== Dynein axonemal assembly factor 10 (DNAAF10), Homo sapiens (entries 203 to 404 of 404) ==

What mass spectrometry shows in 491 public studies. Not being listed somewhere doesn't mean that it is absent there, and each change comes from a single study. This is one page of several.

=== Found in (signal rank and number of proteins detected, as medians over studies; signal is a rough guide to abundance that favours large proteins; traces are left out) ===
  HD-MB03 cells; #2900 of 4300 (2 studies, 2500 to 3300)
  placenta barrier model; #3700 of 7000 (1 study)
  lung; #4100 of 8800 (3 studies, 3000 to 4600)
  iPSC-derived neuronal cells; #3900 of 7600 (1 study)
  NT2-D1 cells; #3100 of 5000 (1 study)
  memory T cells; #3300 of 5500 (1 study)
  neural stem cells; #4100 of 8400 (2 studies, 3700 to 4500)
  skin-derived mast cells; #2800 of 4100 (1 study)
  A549 cells (Homo sapiens with Influenza A virus); #4100 of 8600 (3 studies, 2600 to 4900)
  iPSC-derived midbrain dopaminergic neurons; #3700 of 6800 (2 studies, 3200 to 4100)
  naive T cells; #3300 of 5400 (1 study)
  T cells; #3200 of 5300 (2 studies, 2700 to 3800)
  A549 cells (Homo sapiens with Human adenovirus C serotype 5); #3300 of 5600 (1 study)
  Huh7 cells (Homo sapiens with SARS coronavirus); #3600 of 6500 (1 study)
  KM12L4a cells; #3400 of 5600 (1 study)
  colorectal cancer organoids; #3600 of 6400 (1 study)
  iPSC-derived dopaminergic neurons; #4200 of 8800 (1 study)
  HPAC cells; #3500 of 6100 (1 study)
  RPMI-8226 cells; #3600 of 6200 (2 studies, 3300 to 3800)
  lung adenocarcinoma cells; #3800 of 7100 (2 studies, 2900 to 4700)
  differentiated neural progenitor cells; #3500 of 5900 (1 study)
  peripheral blood mononuclear cells; #3500 of 5900 (3 studies, 3400 to 3800)
  iPSC-derived cardioids; #3100 of 4600 (1 study)
  SCC13 cells; #3000 of 4400 (1 study)
  iPSC-derived cardiomyocytes; #4200 of 8600 (2 studies, 2500 to 6000)
  peripheral blood leukemia cells; #3400 of 5600 (3 studies, 2900 to 3500)
  HCT116 cells; #3700 of 6700 (17 studies, middle half 3200 to 4300)
  LS1034 cells; #4100 of 7900 (1 study)
  umbilical vein endothelial cells; #3600 of 6200 (2 studies, 3200 to 4000)
  iPSC-derived neurons; #4000 of 7500 (4 studies, 3000 to 5300)
  A375 cells; #3600 of 6200 (7 studies, 2800 to 5100)
  RC-K8 cells; #4100 of 7800 (1 study)
  HFFF2 cells; #3800 of 6700 (1 study)
  NCI-H23 cells; #3600 of 6100 (2 studies, 2400 to 4800)
  SK-MEL-239 cells; #3200 of 4700 (1 study)
  KBM-7 cells; #4000 of 7500 (1 study)
  HUVEC-CS cells; #3600 of 5900 (1 study)
  Caco-2 cells (Homo sapiens with Severe acute respiratory syndrome coronavirus 2); #3300 of 4900 (3 studies, 2400 to 4400)
  RCC4 cells; #3700 of 6300 (1 study)
  H441 cells; #4100 of 7700 (2 studies, 4100 to 4200)
  HCT-15 cells; #3500 of 5400 (1 study)
  skin fibroblasts; #4100 of 7300 (2 studies, 2300 to 5900)
  HepG2 cells; #4200 of 8000 (10 studies, middle half 3500 to 4400)
  iPSC-derived endothelial cells; #3900 of 6700 (1 study)
  NIH:OVCAR-3 cells; #3300 of 4900 (1 study)
  NCI-H660 cells; #4600 of 9500 (1 study)
  THP-1 cells (Homo sapiens with Semliki Forest virus); #3300 of 4900 (1 study)
  trophectoderm-like cells; #4400 of 8600 (1 study)
  HPNE cells; #3400 of 4900 (1 study)
  Calu-3 cells (Homo sapiens with Severe acute respiratory syndrome coronavirus 2); #4100 of 7400 (3 studies, 4100 to 4200)
  Ewing sarcoma xenograft tumors (Homo sapiens with Mus musculus); #3600 of 5600 (1 study)
  BJ-5ta cells; #3900 of 6400 (1 study)
  colorectal tumor; #4800 of 10000 (1 study)
  SK-MEL-2 cells; #3900 of 6600 (1 study)
  skin organoid epidermis; #4100 of 7100 (1 study)
  HUVEC; #4200 of 7500 (4 studies, 3700 to 4800)
  leukemic stem/progenitor cells; #4300 of 7800 (1 study)
  gastric cancer cell lines; #4200 of 7500 (1 study)
  D283 Med cells; #4800 of 9600 (1 study)
  tumor pericytes; #3600 of 5600 (1 study)
  pericytes; #3900 of 6500 (1 study)
  K029A cells; #4000 of 6600 (1 study)
  LM3 cells; #3600 of 5300 (1 study)
  pancreatic cancer cells; #4100 of 7000 (2 studies, 4000 to 4200)
  breast; #3800 of 5900 (1 study)
  microglia; #4200 of 7200 (1 study)
  head and neck squamous cell carcinoma tumor; #4800 of 9200 (1 study)
  pluripotent stem cells; #3700 of 5600 (1 study)
  THP-1 macrophages; #3700 of 5600 (4 studies, 3300 to 4500)
  Huh7 cells; #4400 of 7600 (7 studies, 3500 to 4900)
  NCI-H292 cells; #3900 of 6000 (1 study)
  1BR3-hTERT cells; #4300 of 7400 (1 study)
  Flp-In T-REx 293 cells; #4600 of 8300 (1 study)
  cancer-associated fibroblasts; #4200 of 6700 (2 studies, 3900 to 4400)
  fibroblasts (Homo sapiens with Human betaherpesvirus 5); #4200 of 6900 (1 study)
  SaOS-2 cells; #4300 of 7000 (1 study)
  dermal fibroblasts; #4000 of 6200 (4 studies, 3800 to 5300)
  skin tumor; #4100 of 6500 (1 study)
  brain endothelial cells; #4800 of 8500 (1 study)
  ME-1 cells; #3900 of 5800 (1 study)
  lentoid bodies; #4800 of 8700 (1 study)
  KG-1 cells; #4000 of 6000 (1 study)
  Calu-3 cells; #4500 of 7400 (2 studies, 4100 to 4900)
  T-REx-293 cells; #4400 of 7100 (2 studies, 3500 to 5200)
  KYSE-270 cells; #4800 of 8300 (1 study)
  cardiac endothelial cells; #4800 of 8400 (1 study)
  SEM cells; #4700 of 8100 (1 study)
  aortic endothelial cells; #4900 of 8600 (1 study)
  OV81.2 cells; #4500 of 7200 (1 study)
  IMR-90 cells; #4600 of 7500 (1 study)
  PLB-985 cells; #4100 of 5900 (1 study)
  pericytes (Homo sapiens with Human immunodeficiency virus 1 with Severe acute respiratory syndrome coronavirus 2); #4300 of 6500 (1 study)
  retinal pigment epithelium; #4500 of 7100 (1 study)
  midbrain organoids; #4300 of 6300 (1 study)
  liver endothelial cells; #5100 of 8400 (1 study)
  pericytes (Homo sapiens with Severe acute respiratory syndrome coronavirus 2); #4500 of 6500 (1 study)
  lung endothelial cells; #5100 of 8500 (1 study)
  hESC-derived organoids; #4700 of 7200 (1 study)
  Huh7 cells (Homo sapiens with MERS coronavirus); #4600 of 6900 (1 study)
  kidney endothelial cells; #5100 of 8500 (1 study)
  cultured breast cell line; #4700 of 6900 (1 study)
  colon goblet cells; #4600 of 6800 (1 study)
  blood outgrowth endothelial cells; #5200 of 8300 (1 study)
  NCI-H929 cells; #5300 of 8500 (1 study)
  THP-1 macrophages (Homo sapiens with Vaccinia virus); #4800 of 7200 (1 study)
  cholangiocytes; #4900 of 7500 (1 study)
  KCNR cells; #5400 of 8700 (1 study)
  SU.86.86 cells; #5100 of 7900 (1 study)
  iPSC-derived retinal pigment epithelium; #5000 of 7600 (1 study)
  EBC-1 cells; #4900 of 7100 (1 study)
  WM239A cells; #4900 of 7200 (1 study)
  MEL202 R625G-DEG cells; #5400 of 7900 (1 study)
  Mast97 cells; #5700 of 8700 (1 study)
  MAST109 cells; #5700 of 8700 (1 study)
  endothelial colony forming cells; #5500 of 8300 (1 study)
  JJN-3 cells; #5800 of 8400 (1 study)

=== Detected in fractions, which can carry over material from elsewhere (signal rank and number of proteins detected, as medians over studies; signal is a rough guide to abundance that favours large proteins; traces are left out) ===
  Jurkat cells, extracellular vesicles; #990 of 3600 (1 study)
  LS1034 cells, culture medium; #1400 of 5700 (1 study)
  SW480 cells, culture medium; #1400 of 5100 (1 study)

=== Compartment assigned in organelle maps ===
  nucleus (UniProt gives dynein axonemal particle); U2OS cells
  ribosome (UniProt gives dynein axonemal particle); Flp-In 293 cells
  ribosome and other large protein complexes (UniProt gives dynein axonemal particle); A549 cells
  ribosome and protein complexes (UniProt gives dynein axonemal particle); A549 cells

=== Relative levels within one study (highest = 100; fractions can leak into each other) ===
  HCC1599 cells 100, MDA-MB-468 cells 60, MDA-MB-231 cells 58, HCC2157 cells 57, down to HCC1937 cells 45
  Kupffer cells 100, hepatic stellate cells 79, liver sinusoidal endothelial cells 66, hepatocytes 8
  induced pluripotent stem cells 100, HT-29 cells 94, RKO cells 55
  G-361 cells 100, A375 cells 86, SK-MEL-3 cells 76, RPMI-7951 cells 69, down to SK-MEL-1 cells 39
  COR-L24 cells 100, TT cells 58, KYSE-270 cells 23, SU.86.86 cells 17
  Jurkat cells 100, BLM cells 89, LPS141 cells 85, A431 cells 81, down to MCF7 cells 46
  Panc 10.05 cells 100, MIA PaCa-2 cells 47, PANC-1 cells 38, SW1990 cells 36, down to HPAC cells 27
  HLE cells 100, SNU-182 cells 95, HLF cells 92, HuH-1 cells 89, down to PH5CM-LTb1 cells 37
  fractions of neural stem cells: cytosol 100, whole 83, nucleus 48

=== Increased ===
  human Calu-3 cells; SARS-CoV-2 infection (24 h) vs mock: 1.5x (n=3)
  human neocortex-derived neuroepithelial stem cell cultures; 30 days of differentiation vs undifferentiated stem cells: 2.1x (n=3)
  human neocortex-derived neuroepithelial stem cell cultures; 60 days of differentiation vs undifferentiated stem cells: 1.9x (n=3)
  small extracellular vesicles from the supernatant of human iPSC-derived astrocytes; JC polyomavirus infection (day 21) vs mock infection: 2x (n=4)
  small extracellular vesicles from the supernatant of human iPSC-derived astrocytes; JC polyomavirus infection (day 28) vs mock infection: 1.7x (n=4)
  human SUM159 breast cancer cells; MZ1-resistant vs parental: 1.8x (n=4)
  tissue-engineered human veins; reconditioning with whole blood vs decellularized: 1.5x (n=15)

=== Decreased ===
  human A375 melanoma cells; CR-1-31-B (10 nM, 36 h) vs DMSO: 1.5x (n=4)
  human A549 cells; NS1 G184R vs NS1 G184 virus (dsRNA-binding mutant, F103/M106 background): 1.7x (n=6)
  human ASC/TERT1 adipose-derived mesenchymal stem cells carrying an empty vector; osteogenic induction for 14 days vs growth medium (day 0), mock control cells: 1.5x (n=3)
  chromatin fraction of human BLaER1 cells; 24 h after induction vs uninduced, both DMSO vehicle: 1.7x (n=3)
  10-week cortical organoids differentiated from human induced pluripotent stem cells vs human induced pluripotent stem cells (UCLiOO017-A-1 line); cortical organoids (BrainPhys medium) vs undifferentiated iPSCs: 2.8x (n=3)
  cultured human cells; STM METTL3 inhibitor vs DMSO: 1.3x (n=4)
  human GSC456 glioblastoma stem cells; YRDC knockdown vs control knockdown, both in high threonine medium: 1.3x (n=4)
  human HEK293T cells; cPDS vs untreated: 1.9x (n=5)
  human imBMEP-A immortalized bone marrow erythroid progenitor cells; day 7 vs day 0 of differentiation: 3.4x (n=8)
  human hiPSC-derived Ngn2-induced neurons vs human hiPSCs; Ngn2-induced neurons (18 days) vs hiPSCs: 2.2x (n=2)
  H9 human embryonic stem cells differentiating into induced neurons by NGN2 induction; day 1 vs day 0 of neuronal differentiation: 1.3x (n=2)
  H9 human embryonic stem cells differentiating into induced neurons by NGN2 induction; day 8 vs day 0 of neuronal differentiation: 1.4x (n=2)
  human iPSC-derived cells carrying doxycycline-inducible NGN2, cultured feeder-free; day 14 of neuronal induction vs undifferentiated iPSCs: 1.8x (n=3)
  human iPSC-derived cardiomyocytes; day 60 vs day 5 of maturation, wild type: 10x (n=3)
  human KOLF2.1J iPSCs differentiated into neurons in culture; day 14 of neuronal differentiation vs undifferentiated iPSCs: 1.6x (n=5)
  human KOLF2.1J iPSCs differentiated into neurons in culture; day 21 of neuronal differentiation vs undifferentiated iPSCs: 1.7x (n=5)
  human KOLF2.1J iPSCs differentiated into neurons in culture; day 28 of neuronal differentiation vs undifferentiated iPSCs: 1.9x (n=5)
  human Ff-I01 iPSCs differentiated into hepatocyte-like cells in 2D culture; day 4 of differentiation vs day 0 iPSCs: 1.6x (n=2)
  human Ff-I01 iPSCs differentiated into hepatocyte-like cells in 2D culture; day 7 of differentiation vs day 0 iPSCs: 2.3x (n=3)
  human Ff-I01 iPSCs differentiated into hepatocyte-like cells in 2D culture; day 9 of differentiation vs day 0 iPSCs: 2x (n=3)
  human Ff-I01 iPSCs differentiated into hepatocyte-like cells in 2D culture; day 11 of differentiation vs day 0 iPSCs: 1.9x (n=3); this study has 3 more such comparisons
  immortalized human KM155C25 skeletal muscle satellite cells; differentiation day 3 (72 h) vs proliferating myoblasts (day -1): 1.4x (n=3)
  immortalized human KM155C25 skeletal muscle satellite cells; differentiation day 4 (96 h) vs proliferating myoblasts (day -1): 1.4x (n=3)
  human MCF-7 breast cancer cells; FGF2 (24 h) vs control: 1.7x (n=3)
  human MCF7 breast cancer cells; long-term estrogen-deprived (LTED) vs parental, both serum-starved and unstimulated: 1.7x (n=3)
  human MCF7 breast cancer cells; long-term estrogen-deprived (LTED) cells in their own estrogen-free medium vs parental cells in normal medium: 1.7x (n=3)
  human MCF7 breast cancer cells; long-term estrogen deprivation vs parental regular medium: 1.7x (n=3)
  human SH-SY5Y neuroblastoma cells; retinoic acid (7 days) vs vehicle: quantified only in vehicle 7 d (n=3)
  human SH-SY5Y neuroblastoma cells; differentiated vs undifferentiated, wild type: 2.1x (n=3)
  human SH-SY5Y neuroblastoma cells; retinoic acid in 10% FBS for 6 days vs undifferentiated: 1.7x (n=3)
  human THP-1 cells; Semliki Forest virus infection vs mock: 1.7x (n=4)

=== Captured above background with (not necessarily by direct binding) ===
  streptavidin pull-downs of biotinylated proteins from human cells with doxycycline-inducible TurboID fusions; RAF1 K375M-TurboID vs GFP-TurboID, both in full medium: 7x (n=3)
  streptavidin pull-downs of biotinylated proteins from human cells with doxycycline-inducible TurboID fusions; RAF1 K375M-TurboID vs GFP-TurboID, both serum starved for 20 h: 4.7x (n=3)
  streptavidin pull-downs of biotinylated proteins from human cells with doxycycline-inducible TurboID fusions; RAF1 K375M-TurboID vs GFP-TurboID, both amino acid starved for 30 min: 6.7x (n=3)
  streptavidin pull-downs of biotinylated proteins from human cells with doxycycline-inducible TurboID fusions; RAF1 catalytic domain-TurboID vs GFP-TurboID, both in full medium: 5.3x (n=3); this study has 2 more such comparisons
  streptavidin pull-downs of BioID-labelled proteins from human Flp-In T-REx 293 cells; PIH1D1 BioID vs EGFP BioID, with FBS: 170x (n=3)
  streptavidin pull-downs of BioID-labelled proteins from human Flp-In T-REx 293 cells; PIH1D1 BioID vs EGFP BioID, starvation: 150x (n=3)
  streptavidin pull-downs of BioID-labelled proteins from human Flp-In T-REx 293 cells; RPAP3 BioID vs EGFP BioID, with FBS: 680x (n=3)
  streptavidin pull-downs of BioID-labelled proteins from human Flp-In T-REx 293 cells; RPAP3 BioID vs EGFP BioID, starvation: 520x (n=3); this study has 2 more such comparisons
  co-immunoprecipitates from human foreskin fibroblasts (HFF); anti-PP1 pull-down vs control IgG, mock-infected, 4 h: quantified only in PP1 mock 4 h (n=3)
  co-immunoprecipitates from human foreskin fibroblasts (HFF); anti-PP1 pull-down vs control IgG, mock-infected, 96 h: quantified only in PP1 mock 96 h (n=3)
  Strep-Tactin pull-downs from human HEK293 Flp-In T-REx cells stably expressing Strep-HA tagged bait proteins; PP1alpha pull-down vs GFP alone: 77x (n=3)
  streptavidin pull-downs of biotinylated proteins from human HEK293 cells expressing BioID2 fusions; nsp1-BioID2 pull-down vs BioID2-HA control pull-down: quantified only in nsp1-BioID2 (n=2)
  anti-FLAG pull-downs from human HEK293 cells transfected with FLAG-tagged constructs; FLAG-POLR3B wild type pull-down vs empty FLAG vector, both with riluzole: quantified only in WT riluzole (n=3)
  anti-FLAG pull-downs from human HEK293 cells transfected with FLAG-tagged constructs; FLAG-POLR3B R103H pull-down vs empty FLAG vector, both with riluzole: quantified only in R103H riluzole (n=3)
  pull-downs from the cytoplasmic fraction of DSP-crosslinked human HEK293-F cells; anti-CCT3 IP vs mock IgG IP, cytoplasmic fraction: quantified only in cytoplasm CCT3 (n=4)
  anti-FLAG pull-downs from human HEK293T cells; ASDURF-FLAG pull-down vs empty FLAG vector: quantified only in ASDURF-FLAG (n=3)
  anti-FLAG pull-downs from human HEK293T cells; PPP1CA-FLAG pull-down (non-targeting siRNA) vs empty FLAG vector: quantified only in PPP1CA siCTRL (n=3)
  anti-FLAG pull-downs from human HEK293T cells; PPP1CA-FLAG pull-down (URI1 siRNA) vs empty FLAG vector: quantified only in PPP1CA siURI1 (n=3)
  anti-FLAG pull-downs from human HEK293T cells; wild-type RPAP3-FLAG pull-down vs empty FLAG vector: quantified only in RPAP3 WT (n=3)
  anti-FLAG pull-downs from human HEK293T cells; wild-type URI1-FLAG pull-down vs empty FLAG vector: quantified only in URI1 WT (n=3)
  streptavidin pull-downs from human HEK293T (Flp-In T-REx 293) cells with tetracycline-induced expression of the biotin ligase BirA*, grown with biotin; PSMC2-BirA* pull-down vs BirA* alone: 5.3x (n=4)

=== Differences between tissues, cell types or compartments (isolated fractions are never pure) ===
  Homo sapiens CD4+ T cells; nucleus vs cytosol, resting cells: 2.1x lower (n=3)
  Homo sapiens CD4+ T cells; membrane/organelle fraction vs cytosol, resting cells: 1.7x lower (n=3)
  laser-microdissected epithelial cells from human fallopian tube lesions and high-grade serous carcinoma; FOXJ1-positive vs FOXJ1-negative epithelium: 1.8x higher (n=25)
  Homo sapiens; fibroblasts vs iPSCs: 1.3x lower (n=3)
  Homo sapiens HEK293F cells; nuclear fraction vs cytoplasmic fraction: 3.4x lower (n=4)
  Homo sapiens; hepatic stellate cells vs hepatocytes: 10x higher (n=3)
  Homo sapiens; HLE cells vs PH5CH hepatocytes: 1.8x higher (n=3)
  Homo sapiens; liver sinusoidal endothelial cells vs hepatocytes: 7.3x higher (n=3)
  human neural stem cells; nucleus vs whole cell input: 1.7x lower (n=4)
  human neural stem cells; nucleus vs cytosol: 2.1x lower (n=4)
  Homo sapiens; RKO cells vs iPSCs: 1.8x lower (n=3)